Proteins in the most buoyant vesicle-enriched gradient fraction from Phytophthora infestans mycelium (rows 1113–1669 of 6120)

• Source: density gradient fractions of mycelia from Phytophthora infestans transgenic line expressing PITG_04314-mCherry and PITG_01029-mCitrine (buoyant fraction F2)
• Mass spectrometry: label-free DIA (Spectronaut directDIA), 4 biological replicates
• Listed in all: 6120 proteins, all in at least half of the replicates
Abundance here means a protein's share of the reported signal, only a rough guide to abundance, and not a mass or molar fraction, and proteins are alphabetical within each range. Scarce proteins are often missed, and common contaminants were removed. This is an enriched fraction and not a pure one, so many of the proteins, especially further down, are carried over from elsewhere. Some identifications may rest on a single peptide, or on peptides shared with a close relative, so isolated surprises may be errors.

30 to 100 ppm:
Gene	Name
PITG_00011	conserved hypothetical protein
PITG_00023	mitoferrin-like protein
PITG_00034	aldehyde dehydrogenase, putative
PITG_00037	conserved hypothetical protein
PITG_00045	myosin-like protein
PITG_00170	vacuolar-sorting receptor, putative
PITG_00193	conserved hypothetical protein
PITG_00208	protein kinase, putative
PITG_00212	conserved hypothetical protein
PITG_00221	tryptophan synthase, putative
PITG_00264	Delta(3,5)-Delta(2,4)-dienoyl-CoA isomerase, putative
PITG_00279	ubiquitin carboxyl-terminal hydrolase, putative
PITG_00291	scavenger mRNA-decapping enzyme DcpS, putative
PITG_00314	conserved hypothetical protein
PITG_00335	conserved hypothetical protein
PITG_00390	conserved hypothetical protein
PITG_00401	ribosome maturation protein SBDS, putative
PITG_00451	2-oxoisovalerate dehydrogenase subunit beta, mitochondrial precursor
PITG_00457	conserved hypothetical protein
PITG_00506	syntaxin 7-like protein
PITG_00518	nucleoredoxin, putative
PITG_00545	nucleoredoxin, putative
PITG_00552	memo-like protein
PITG_00564	conserved hypothetical protein
PITG_00565	conserved hypothetical protein
PITG_00622	vacuolar protein sorting-associated protein 18
PITG_00623	4-aminobutyrate aminotransferase, putative
PITG_00625	monooxygenase, putative
PITG_00646	protein kinase, putative
PITG_00654	DNA damage-inducible protein 1, putative
PITG_00656	conserved hypothetical protein
PITG_00663	rRNA methyltransferase, putative
PITG_00688	cytochrome oxidase assembly protein, putative
PITG_00695	importin, putative
PITG_00717	myosin-like protein
PITG_00725	N-acetylglucosamine-1-phosphotransferase subunits alpha/beta, putative
PITG_00747	hydroxymethylglutaryl-CoA lyase, mitochondrial precursor
PITG_00828	phosphatidylinositol kinase (PIK-5)
PITG_00857	conserved hypothetical protein
PITG_00863	DEAD/DEAH box RNA helicase, putative
PITG_00867	conserved hypothetical protein
PITG_00931	conserved hypothetical protein
PITG_00954	conserved hypothetical protein
PITG_01041	60S acidic ribosomal protein P2, putative
PITG_01045	tRNA pseudouridine synthase D (TruD), putative
PITG_01047	conserved hypothetical protein
PITG_01070	conserved hypothetical protein
PITG_01086	conserved hypothetical protein
PITG_01094	26S proteasome non-ATPase regulatory subunit 11, putative
PITG_01103	phosphatidylinositol synthase (PIS)
PITG_01127	conserved hypothetical protein
PITG_01181	conserved hypothetical protein
PITG_01193	aspartate aminotransferase, putative
PITG_01244	conserved hypothetical protein
PITG_01246	conserved hypothetical protein
PITG_01253	aldehyde dehydrogenase, mitochondrial precursor
PITG_01259	nuclear pore complex protein, putative
PITG_01300	DNA topoisomerase 2 DNA gyrase B
PITG_01317	conserved hypothetical protein
PITG_01330	lysophospholipid acyltransferase, putative
PITG_01389	proteasome subunit beta type-5, putative
PITG_01400	Argonaute3 (AGO3)
PITG_01453	ubiquitin-specific protease, putative
PITG_01457	conserved hypothetical protein
PITG_01462	lactase-phlorizin hydrolase, putative
PITG_01470	syntaxin-like protein
PITG_01514	protoporphyrinogen oxidase, putative
PITG_01549	succinate semialdehyde dehydrogenase, mitochondrial precursor
PITG_01591	conserved hypothetical protein
PITG_01627	alcohol dehydrogenase, putative
PITG_01648	conserved hypothetical protein
PITG_01673	conserved hypothetical protein
PITG_01683	conserved hypothetical protein
PITG_01703	ADP-ribosylation factor GTPase-activating protein, putative
PITG_01705	hypothetical protein
PITG_01761	proline oxidase, putative
PITG_01855	mannosyl-oligosaccharide alpha-1,2-mannosidase, putative
PITG_01867	splicing factor U2af large subunit, putative
PITG_01923	conserved hypothetical protein
PITG_01985	iron/zinc purple acid phosphatase-like protein
PITG_02085	ATP-binding Cassette (ABC) Superfamily
PITG_02103	glycoside hydrolase, putative
PITG_02105	uracil phosphoribosyltransferase, putative
PITG_02114	aspartyl aminopeptidase, putative
PITG_02161	conserved hypothetical protein
PITG_02205	conserved hypothetical protein
PITG_02211	UV excision repair protein RAD23
PITG_02239	ATP-dependent hsl protease ATP-binding subunit hslU
PITG_02268	conserved hypothetical protein
PITG_02380	C2 domain-containing protein, putative
PITG_02420	DNA-directed RNA polymerase I subunit RPA2, putative
PITG_02423	cysteine protease family C01A, putative
PITG_02427	conserved hypothetical protein
PITG_02458	conserved hypothetical protein
PITG_02468	conserved hypothetical protein
PITG_02494	conserved hypothetical protein
PITG_02528	elongator complex protein, putative
PITG_02577	conserved hypothetical protein
PITG_02582	C2 domain-containing protein, putative
PITG_02598	conserved hypothetical protein
PITG_02642	pyruvate dehydrogenase
PITG_02660	conserved hypothetical protein
PITG_02673	conserved hypothetical protein
PITG_02696	vacuolar protein sorting-associated protein, putative
PITG_02728	inositol-3,4-bisphosphate 4-phosphatase, putative
PITG_02731	conserved hypothetical protein
PITG_02752	ribosomal RNA methyltransferase nop2-like protein
PITG_02762	protein kinase, putative
PITG_02813	conserved hypothetical protein
PITG_02917	puromycin-sensitive aminopeptidase, putative
PITG_02923	conserved hypothetical protein
PITG_02975	conserved hypothetical protein
PITG_03049	cAMP-dependent protein kinase catalytic subunit, putative
PITG_03095	carbohydrate-binding protein, putative
PITG_03119	conserved hypothetical protein
PITG_03143	indigoidine synthase A family protein, putative
PITG_03150	proteasome subunit alpha type-3, putative
PITG_03156	pre-rRNA-processing protein TSR1
PITG_03177	conserved hypothetical protein
PITG_03200	conserved hypothetical protein
PITG_03295	copper-transporting ATPase, putative
PITG_03308	conserved hypothetical protein
PITG_03329	conserved hypothetical protein
PITG_03339	conserved hypothetical protein
PITG_03389	replication factor C subunit 4
PITG_03393	autophagy-related protein, putative
PITG_03416	cysteine protease family C01A, putative
PITG_03420	50S ribosomal protein L13
PITG_03427	tyrosine aminotransferase, putative
PITG_03440	malate synthase
PITG_03452	conserved hypothetical protein
PITG_03463	carbohydrate esterase, putative
PITG_03483	splicing factor U2af large subunit, putative
PITG_03492	exportin-2-like protein
PITG_03493	amidophosphoribosyltransferase
PITG_03608	serine/threonine-protein phosphatase 5
PITG_03658	phosphoglycerate mutase, putative
PITG_03711	serine/threonine-protein phosphatase 2A regulatory subunit B', putative
PITG_03716	conserved hypothetical protein
PITG_03740	P-type ATPase (P-ATPase) Superfamily
PITG_03757	
PITG_03767	conserved hypothetical protein
PITG_03783	Mitochondrial Protein Translocase (MPT) Family
PITG_03784	conserved hypothetical protein
PITG_03832	mitochondrial Rho GTPase, putative
PITG_03836	conserved hypothetical protein
PITG_03850	conserved hypothetical protein
PITG_03855	DNA-directed RNA polymerase I subunit RPA1, putative
PITG_03877	conserved hypothetical protein
PITG_03898	serine protease family S01B, putative
PITG_03919	ribokinase, putative
PITG_03934	protein kinase, putative
PITG_03987	DEAD/DEAH box RNA helicase, putative
PITG_04334	conserved hypothetical protein
PITG_04337	conserved hypothetical protein
PITG_04376	conserved hypothetical protein
PITG_04378	elicitin-like protein
PITG_04427	conserved hypothetical protein
PITG_04468	Mitochondrial Carrier (MC) Family
PITG_04487	conserved hypothetical protein
PITG_04529	formin-homology 2 domain-containing protein
PITG_04547	conserved hypothetical protein
PITG_04608	conserved hypothetical protein
PITG_04681	serine/threonine-protein phosphatase PP1-gamma catalytic subunit
PITG_04691	pyridine nucleotide-disulphide oxidoreductase, putative
PITG_04709	DNA ligase, putative
PITG_04862	RNA binding protein, putative
PITG_04875	xaa-Pro aminopeptidase, putative
PITG_04958	coatomer subunit beta'
PITG_04959	conserved hypothetical protein
PITG_05058	elongation factor Tu GTP-binding domain-containing protein
PITG_05127	fatty acid desaturase, putative
PITG_05141	actin-like protein
PITG_05171	60S ribosomal protein L44
PITG_05227	conserved hypothetical protein
PITG_05245	imidazole glycerol phosphate synthase hisHF, putative
PITG_05303	conserved hypothetical protein
PITG_05356	maleylacetoacetate isomerase
PITG_05434	importin subunit beta, putative
PITG_05480	conserved hypothetical protein
PITG_05496	augmenter of liver regeneration
PITG_05512	conserved hypothetical protein
PITG_05519	phosphatidylinositol 4-phosphate 5-kinase D3 (PIPK-D3/GPCR-PIPK)
PITG_05542	3-hydroxyacyl-CoA dehydrogenase, putative
PITG_05553	D-lactate dehydrogenase, putative
PITG_05592	conserved hypothetical protein
PITG_05601	conserved hypothetical protein
PITG_05604	conserved hypothetical protein
PITG_05617	UDP-glucose 4-epimerase, putative
PITG_05627	conserved hypothetical protein
PITG_05638	GTPase, putative
PITG_05679	replication protein A 70 kDa DNA-binding subunit, putative
PITG_05690	ubiquitin activating enzyme, E1 family, putative
PITG_05805	tryptophan synthase
PITG_05884	AP-2 complex subunit beta, putative
PITG_05934	conserved hypothetical protein
PITG_05938	conserved hypothetical protein
PITG_05991	FKBP-type peptidyl-prolyl cis-trans isomerase, putative
PITG_05992	tetrapyrrole (Corrin/Porphyrin) Methylase, putative
PITG_06001	ATP-binding Cassette (ABC) superfamily
PITG_06003	conserved hypothetical protein
PITG_06114	conserved hypothetical protein
PITG_06176	conserved hypothetical protein
PITG_06281	conserved hypothetical protein
PITG_06324	hypothetical protein
PITG_06381	hypothetical protein
PITG_06408	conserved hypothetical protein
PITG_06410	conserved hypothetical protein
PITG_06424	formin-homology 2 domain-containing protein
PITG_06428	callose synthase, putative
PITG_06507	conserved hypothetical protein
PITG_06554	cytochrome P450, putative
PITG_06608	ubiquitin-conjugating enzyme E2, putative
PITG_06635	signal recognition particle, putative
PITG_06636	conserved hypothetical protein
PITG_06664	conserved hypothetical protein
PITG_06673	Major Facilitator Superfamily (MFS)
PITG_06710	conserved hypothetical protein
PITG_06716	tafazzin-like protein
PITG_06723	conserved hypothetical protein
PITG_06731	H -translocating Pyrophosphatase (H -PPase) Family
PITG_06753	paired amphipathic helix protein Sin3, putative
PITG_06762	conserved hypothetical protein
PITG_06817	inactive ubiquitin carboxyl-terminal hydrolase, putative
PITG_06832	ubiquitin-specific protease, putative
PITG_06891	S-formylglutathione hydrolase, putative
PITG_06899	conserved hypothetical protein
PITG_06929	myotubularin-like protein
PITG_06943	conserved hypothetical protein
PITG_06984	stromal cell-derived factor 2 precursor
PITG_07017	conserved hypothetical protein
PITG_07028	peptidyl-prolyl cis-trans isomerase, putative
PITG_07088	Major Facilitator Superfamily (MFS)
PITG_07103	nuclear pore complex protein Nup155
PITG_07104	ADP-ribosylation factor GTPase-activating protein, putative
PITG_07155	conserved hypothetical protein
PITG_07197	3-ketoacyl-CoA thiolase, mitochondrial
PITG_07289	phosphatidylinositol kinase
PITG_07422	conserved hypothetical protein
PITG_07567	brefeldin A-inhibited guanine nucleotide-exchange protein, putative
PITG_07655	conserved hypothetical protein
PITG_07699	cytochrome P450, putative
PITG_07710	sugar transporter, putative
PITG_07716	ATP-binding Cassette (ABC) Superfamily
PITG_07790	peroxisomal (S)-2-hydroxy-acid oxidase, putative
PITG_07846	glycylpeptide N-tetradecanoyltransferase 2
PITG_07939	conserved hypothetical protein
PITG_07960	alpha-tubulin, putative
PITG_07968	protein kinase, putative
PITG_08183	conserved hypothetical protein
PITG_08210	proteasome subunit beta type-3, putative
PITG_08392	FACT complex subunit SPT16, putative
PITG_08440	tRNA (uracil-5-)-methyltransferase
PITG_08548	conserved hypothetical protein
PITG_08552	conserved hypothetical protein
PITG_08578	Mitochondrial Carrier (MC) Family
PITG_08676	26S proteasome non-ATPase regulatory subunit 14, putative
PITG_08693	hook domain-containing protein
PITG_08711	hsp90-like protein
PITG_08747	Mitochondrial Carrier (MC) Family
PITG_08749	conserved hypothetical protein
PITG_08795	conserved hypothetical protein
PITG_08804	metalloprotease family M01, putative
PITG_08810	conserved hypothetical protein
PITG_08919	conserved hypothetical protein
PITG_08926	adherance factor, putative
PITG_08946	conserved hypothetical protein
PITG_08974	conserved hypothetical protein
PITG_08980	conserved hypothetical protein
PITG_08984	protein kinase, putative
PITG_08993	conserved hypothetical protein
PITG_08996	conserved hypothetical protein
PITG_08997	ATP-dependent RNA helicase DBP5, putative
PITG_09005	conserved hypothetical protein
PITG_09006	conserved hypothetical protein
PITG_09092	nucleoside diphosphate kinase, putative
PITG_09218	secreted RxLR effector peptide protein, putative
PITG_09221	glutaredoxin, putative
PITG_09296	sterol 3-beta-glucosyltransferase, putative
PITG_09342	Major Facilitator Superfamily (MFS)
PITG_09394	pyruvate kinase
PITG_09414	conserved hypothetical protein
PITG_09440	conserved hypothetical protein
PITG_09456	nitroreductase family, putative
PITG_09488	small nuclear ribonucleoprotein Sm D3
PITG_09493	Mitochondrial Protein Translocase (MPT) Family
PITG_09504	methionine aminopeptidase, putative
PITG_09521	conserved hypothetical protein
PITG_09536	phosphoribosylaminoimidazole-succinocarboxamide synthase
PITG_09566	inositol monophosphatase, putative
PITG_09585	secreted RxLR effector peptide protein, putative
PITG_09587	mannose-P-dolichol utilization defect 1 protein
PITG_09611	small ubiquitin-like modifier (SUMO), putative
PITG_09666	conserved hypothetical protein
PITG_09669	protein kinase
PITG_09702	conserved hypothetical protein
PITG_09703	unc-45 family protein
PITG_09760	mucin-like protein
PITG_09767	conserved hypothetical protein
PITG_09783	conserved hypothetical protein
PITG_09792	DEAD/DEAH box RNA helicase, putative
PITG_09862	conserved hypothetical protein
PITG_09863	septum site-determining protein minD
PITG_09875	AP-4 complex subunit mu-1, putative
PITG_09890	alternative oxidase, mitochondrial precursor
PITG_09923	6-phosphofructo-2-kinase/fructose-2, 6-biphosphatase, putative
PITG_09930	type II inositol-3,4-bisphosphate 4-phosphatase, putative
PITG_09939	conserved hypothetical protein
PITG_09950	conserved hypothetical protein
PITG_09965	protein transport Sec23/Sec24-like protein
PITG_09998	conserved hypothetical protein
PITG_10005	conserved hypothetical protein
PITG_10006	conserved hypothetical protein
PITG_10026	phosphatidate cytidylyltransferase, putative
PITG_10087	conserved hypothetical protein
PITG_10203	conserved hypothetical protein
PITG_10264	D-3-phosphoglycerate dehydrogenase
PITG_10315	UDP-sugar pyrophospharylase, putative
PITG_10501	conserved hypothetical protein
PITG_10590	kynurenine-oxoglutarate transaminase, putative
PITG_10663	Multidrug/Oligosaccharidyl-lipid/Polysaccharide (MOP) Flippase Superfamily
PITG_10750	beta-glucan synthesis-associated protein, putative
PITG_10819	midasin-like protein
PITG_10822	Mitochondrial Protein Translocase (MPT) Family
PITG_10828	conserved hypothetical protein
PITG_10926	fatty acid synthase subunit alpha, putative
PITG_10932	dipeptidyl peptidase, putative
PITG_10969	pre-mRNA-processing-splicing factor 8
PITG_11029	conserved hypothetical protein
PITG_11065	NAD-dependent malic enzyme, putative
PITG_11139	P-type ATPase (P-ATPase) Superfamily
PITG_11143	AP-1 complex subunit gamma-1
PITG_11161	2-oxoisovalerate dehydrogenase alpha subunit, mitochondrial precursor
PITG_11198	nucleolar GTP-binding protein 1
PITG_11350	PexRD2 family secreted RxLR effector peptide, putative
PITG_11425	transcriptional repressor TUP1-like protein
PITG_11452	conserved hypothetical protein
PITG_11458	prostaglandin E synthase, putative
PITG_11459	conserved hypothetical protein
PITG_11470	calcium-dependent protein kinase, putative
PITG_11677	diacylglycerol acyltransferase, putative
PITG_11685	conserved hypothetical protein
PITG_11701	CLPTM1-like membrane protein, putative
PITG_11703	lectin, putative
PITG_11723	vacuolar protein sorting-associated protein, putative
PITG_11743	nuclear pore complex protein, putative
PITG_11750	serine/threonine protein phosphatase 2A 59 kDa regulatory subunit B' gamma, putative
PITG_11857	C2 domain-containing protein, putative
PITG_11923	mitochondrial 39-S ribosomal protein L47, putative
PITG_11963	ATP-binding Cassette (ABC) Superfamily
PITG_12037	ferredoxin-dependent glutamate synthase, putative
PITG_12072	CRN domain-containing protein-containing protein
PITG_12156	Annexin (Annexin) Family
PITG_12193	50S ribosomal protein L1
PITG_12220	methionine aminopeptidase, putative
PITG_12226	Phosphatidylinositol kinase (PIK-L2)
PITG_12279	phosphoglycerate mutase family protein
PITG_12295	copine, putative
PITG_12347	conserved hypothetical protein
PITG_12494	transmembrane protein, putative
PITG_12520	conserved hypothetical protein
PITG_12646	Crinkler (CRN) family protein
PITG_12663	conserved hypothetical protein
PITG_12677	conserved hypothetical protein
PITG_12691	conserved hypothetical protein
PITG_12694	protein transport protein SEC13
PITG_12757	alpha-ketoglutarate-dependent sulfonate dioxygenase, putative
PITG_12797	regulator of nonsense transcripts 2, putative
PITG_12818	glutamate carboxypeptidase, putative
PITG_12837	N-carbamoylputrescine amidase
PITG_12887	conserved hypothetical protein
PITG_12892	thioredoxin-like protein, putative
PITG_13004	glucose transporter, putative
PITG_13056	Mitochondrial Carrier (MC) Family
PITG_13074	cysteine protease family C01A, putative
PITG_13128	7-dehydrocholesterol reductase
PITG_13153	GTP-binding protein, putative
PITG_13165	D-3-phosphoglycerate dehydrogenase, putative
PITG_13168	conserved hypothetical protein
PITG_13174	translation initiation factor IF-2, putative
PITG_13176	diaminopimelate decarboxylase, putative
PITG_13178	elongation of very long chain fatty acids protein, putative
PITG_13235	putative P-type ATPase
PITG_13256	conserved hypothetical protein
PITG_13289	thioredoxin-like protein
PITG_13374	conserved hypothetical protein
PITG_13391	trans-acting enoyl reductase, putative
PITG_13415	protein kinase, putative
PITG_13544	conserved hypothetical protein
PITG_13546	sphingosine kinase, putative
PITG_13551	creatine kinase, mitochondrial precursor
PITG_13596	biotin synthase
PITG_13618	WD repeat protein pop3
PITG_13635	choline transporter-like protein
PITG_13682	hypothetical protein
PITG_13718	conserved hypothetical protein
PITG_13745	vacuolar protein sorting-associated protein, putative
PITG_13750	conserved hypothetical protein
PITG_13768	acyl-CoA-binding domain-containing protein, putative
PITG_13905	116 kDa U5 small nuclear ribonucleoprotein component, putative
PITG_13960	endoribonuclease L-PSP, putative
PITG_13977	serine/threonine-protein phosphatase 6 regulatory subunit, putative
PITG_13980	ARP2/3 complex 20 kDa subunit
PITG_14055	alcohol dehydrogenase, putative
PITG_14285	vesicle-associated membrane protein, putative
PITG_14389	conserved hypothetical protein
PITG_14398	vacuolar amino acid transporter, putative
PITG_14407	conserved hypothetical protein
PITG_14455	Cation Diffusion Facilitator (CDF) Family
PITG_14473	conserved hypothetical protein
PITG_14492	NmrA-like family protein, putative
PITG_14579	conserved hypothetical protein
PITG_14608	39S ribosomal protein L24, mitochondrial, putative
PITG_14609	eukaryotic translation initiation factor 2 subunit beta
PITG_14637	conserved hypothetical protein
PITG_14743	conserved hypothetical protein
PITG_14750	conserved hypothetical protein
PITG_14765	GPI ethanolamine phosphate transferase, putative
PITG_14783	secreted RxLR effector peptide protein, putative
PITG_14816	conserved hypothetical protein
PITG_14833	conserved hypothetical protein
PITG_14854	signal recognition particle, putative
PITG_14939	glucosidase, putative
PITG_15057	cysteine desulfurase 1, mitochondrial precursor
PITG_15076	methylmalonate semialdehyde dehydrogenase
PITG_15090	50S ribosomal protein L11
PITG_15100	histidine ammonia-lyase
PITG_15267	phospholipid-transporting ATPase, putative
PITG_15278	secreted RxLR effector peptide protein, putative
PITG_15393	eukaryotic translation initiation factor, putative
PITG_15398	conserved hypothetical protein
PITG_15640	peroxisomal 2,4-dienoyl-CoA reductase, putative
PITG_15654	conserved hypothetical protein
PITG_15660	mitochondrial carnitine/acylcarnitine carrier protein, putative
PITG_15755	AP-3 complex subunit beta, putative
PITG_15778	diphosphomevalonate decarboxylase
PITG_15791	glycoside hydrolase, putative
PITG_15817	calpain-like protein
PITG_15847	conserved hypothetical protein
PITG_15848	conserved hypothetical protein
PITG_15998	phospholipase A-2-activating protein, putative
PITG_16024	riboflavin synthase subunit alpha, putative
PITG_16041	conserved hypothetical protein
PITG_16054	60S ribosomal export protein nmd3, putative
PITG_16062	conserved hypothetical protein
PITG_16067	conserved hypothetical protein
PITG_16078	conserved hypothetical protein
PITG_16117	conserved hypothetical protein
PITG_16207	pre-mRNA-splicing helicase BRR2, putative
PITG_16233	secreted RxLR effector peptide protein, putative
PITG_16499	cytochrome P450, putative
PITG_16705	secreted RxLR effector peptide protein, putative
PITG_16732	conserved hypothetical protein
PITG_16733	conserved hypothetical protein
PITG_16760	elongation of very long chain fatty acids protein, putative
PITG_16792	nucleolar GTP-binding protein 2
PITG_16834	exodeoxyribonuclease
PITG_16912	ATP-binding Cassette (ABC) Superfamily
PITG_16956	transglutaminase elicitor, putative
PITG_17005	conserved hypothetical protein
PITG_17012	conserved hypothetical protein
PITG_17023	phosphoglycerate/bisphosphoglycerate mutase
PITG_17026	palmitoyltransferase, putative
PITG_17068	conserved hypothetical protein
PITG_17130	glyceraldehyde-3-phosphate dehydrogenase, putative
PITG_17239	calcineurin-like phosphoesterase, putative
PITG_17263	regulator of microtubule dynamics protein, putative
PITG_17287	AP-1 complex subunit beta, putative
PITG_17325	lipase, putative
PITG_17384	conserved hypothetical protein
PITG_17394	developmentally-regulated GTP-binding protein 1
PITG_17400	conserved hypothetical protein
PITG_17507	glucosylceramidase, putative
PITG_17522	crinkler (CRN) family protein, putative
PITG_17592	mannosyl-oligosaccharide glucosidase, putative
PITG_17607	elongation factor Ts, putative
PITG_17608	spermine synthase, putative
PITG_17674	5'-3' exoribonuclease 1, putative
PITG_17683	conserved hypothetical protein
PITG_17703	conserved hypothetical protein
PITG_17717	nuclear migration protein nudC, putative
PITG_17778	calcium/calmodulin-dependent protein kinase II
PITG_17786	argininosuccinate lyase
PITG_17787	Arsenite-Antimonite (ArsAB) Efflux Family
PITG_17908	urease accessory protein ureG, putative
PITG_17925	pentafunctional AROM polypeptide, putative
PITG_17952	Major Facilitator Superfamily (MFS)
PITG_17999	3-hydroxyisobutyrate dehydrogenase, putative
PITG_18001	ubiquitin, putative
PITG_18049	chromosome segregation protein, putative
PITG_18055	mitochondrial inner membrane protease ATP23
PITG_18168	conserved hypothetical protein
PITG_18171	mitochondrial 2-oxoglutarate/malate carrier protein, putative
PITG_18187	sulfite reductase
PITG_18189	conserved hypothetical protein
PITG_18233	conserved hypothetical protein
PITG_18237	replication factor C subunit 2
PITG_18248	acetate kinase
PITG_18297	ATP-binding Cassette (ABC) Superfamily
PITG_18306	conserved hypothetical protein
PITG_18328	conserved hypothetical protein
PITG_18330	conserved hypothetical protein
PITG_18396	conserved hypothetical protein
PITG_18421	large subunit GTPase 1
PITG_18459	conserved hypothetical protein
PITG_18509	exosome complex exonuclease RRP44, putative
PITG_18545	tetrahydrofolate dehydrogenase
PITG_18632	
PITG_18655	conserved hypothetical protein
PITG_18991	conserved hypothetical protein
PITG_19049	conserved hypothetical protein
PITG_19111	conserved hypothetical protein
PITG_19158	conserved hypothetical protein
PITG_19163	ATP-dependent RNA helicase, putative
PITG_19168	conserved hypothetical protein
PITG_19174	phosphoglucomutase, putative
PITG_19208	conserved hypothetical protein
PITG_19263	sulfite reductase
PITG_19314	replication factor C subunit 3
PITG_19448	50S ribosomal protein L17, putative
PITG_19472	ubiquitin-specific protease, putative
PITG_19531	50S ribosomal protein L25, putative
PITG_19550	phosphatidylserine decarboxylase, putative
PITG_19551	conserved hypothetical protein
PITG_19604	elicitin-like protein
PITG_19646	pre-mRNA-processing factor 19, putative
PITG_19864	conserved hypothetical protein
PITG_19880	hypothetical protein
PITG_20055	ATP-binding Cassette (ABC) Superfamily
PITG_20116	50S ribosomal protein L15
PITG_20319	glycoside hydrolase, putative
PITG_20383	conserved hypothetical protein
PITG_20384	conserved hypothetical protein
PITG_20388	conserved hypothetical protein
PITG_20718	conserved hypothetical protein
PITG_20727	conserved hypothetical protein
PITG_20796	conserved hypothetical protein
PITG_20798	ribosomal protein S17, putative
PITG_20866	beta-glucan synthesis-associated protein
PITG_20904	small nuclear ribonucleoprotein Sm D1
PITG_21000	conserved hypothetical protein
PITG_21128	succinyl CoA transferase, putative
PITG_21173	nucleotide-binding protein 1
PITG_21278	isochorismatase, putative
PITG_21336	patatin like protein
PITG_21377	conserved hypothetical protein
PITG_21410	elicitin-like protein INF4
PITG_21596	actin-related protein 2/3 complex subunit, putative
PITG_21759	cytochrome P450, putative
PITG_22087	ATP-binding Cassette (ABC) Superfamily
PITG_22107	conserved hypothetical protein
PITG_22117	transglutaminase elicitor-like protein
PITG_22472	conserved hypothetical protein
PITG_22685	dihydroxy-acid dehydratase, putative
PITG_22958	conserved hypothetical protein
PITG_23192	small nuclear ribonucleoprotein F, putative
PITG_23204	ubiquitin-activating enzyme (E1), putative